**Yersinia pestis glmU Bifunctional protein GlmU [Q8Z9S7]**

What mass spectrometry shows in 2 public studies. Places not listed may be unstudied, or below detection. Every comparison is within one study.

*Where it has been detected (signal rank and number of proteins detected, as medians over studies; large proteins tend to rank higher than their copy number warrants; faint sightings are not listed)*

cultured cells: no. 300 of 1600 (1 study)
flea proventriculus (Yersinia pestis with Xenopsylla cheopis): no. 360 of 1300 (1 study)

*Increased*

Yersinia pestis KIM10+ grown in LB broth at 37 °C to mid-exponential phase | hdfR deletion vs wild type, grown at 37 °C | 2x (n=5)